**Drosophila melanogaster comt Vesicle-fusing ATPase 1**

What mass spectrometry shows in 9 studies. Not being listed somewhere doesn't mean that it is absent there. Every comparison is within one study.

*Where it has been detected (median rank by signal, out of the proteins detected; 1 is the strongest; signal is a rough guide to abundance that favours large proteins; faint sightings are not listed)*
- head; no. 60 of 4600 (4 studies, 42 to 180)
- testis; no. 360 of 5700 (1 study)
- whole body; no. 1200 of 4900 (2 studies, 860 to 1500)
- prepupa; no. 1700 of 6900 (1 study)
- flight muscle; no. 1000 of 2200 (1 study)
- larva; no. 2800 of 5000 (1 study)

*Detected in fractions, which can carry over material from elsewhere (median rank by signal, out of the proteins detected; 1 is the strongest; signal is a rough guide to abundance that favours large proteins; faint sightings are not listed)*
- brain, mitochondria; no. 30 of 2000 (1 study)